## Linoelaidic acid

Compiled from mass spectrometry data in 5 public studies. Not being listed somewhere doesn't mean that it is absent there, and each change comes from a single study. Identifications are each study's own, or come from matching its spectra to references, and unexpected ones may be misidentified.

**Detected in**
- blood serum (Homo sapiens) | 1 study
- blood plasma (Homo sapiens) | 1 study
- saliva (Homo sapiens) | 1 study
- cecal contents (Mus musculus) | 1 study
- cecal contents (Mus musculus with Tritrichomonas musculis) | 1 study
- urine (Rattus norvegicus) | 1 study

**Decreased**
- people living with HIV on antiretroviral therapy vs healthy controls [saliva of human adults]: 2.4× (n=22)